# pslB, Alginate biosynthesis protein AlgA in Pseudomonas aeruginosa

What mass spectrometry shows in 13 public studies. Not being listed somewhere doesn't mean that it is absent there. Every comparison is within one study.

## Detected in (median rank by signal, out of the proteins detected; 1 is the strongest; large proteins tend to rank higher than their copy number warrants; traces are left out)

- cultured cells (Pseudomonas aeruginosa with Pseudomonas phage phiKZ)	rank 730 of 3000 (2 studies, 700 to 750)
- cultured cells	rank 710 of 2800 (9 studies, middle half 380 to 970)
- cultured cells (Pseudomonas aeruginosa with Pseudomonas phage WCHPA-P1)	rank 920 of 3400 (1 study)
- intracellular in epithelial cells (Pseudomonas aeruginosa with Homo sapiens)	rank 1400 of 4200 (1 study)

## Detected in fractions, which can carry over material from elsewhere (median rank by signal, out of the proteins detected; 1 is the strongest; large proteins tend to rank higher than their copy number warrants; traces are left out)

- cultured cells, extracellular vesicles	rank 310 of 1500 (2 studies, 220 to 390)

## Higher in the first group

- Pseudomonas aeruginosa clinical isolate LESB58 grown in cation-adjusted Mueller-Hinton broth | hydrogen peroxide (2 h) vs untreated 2 h control | 1.7x (n=4)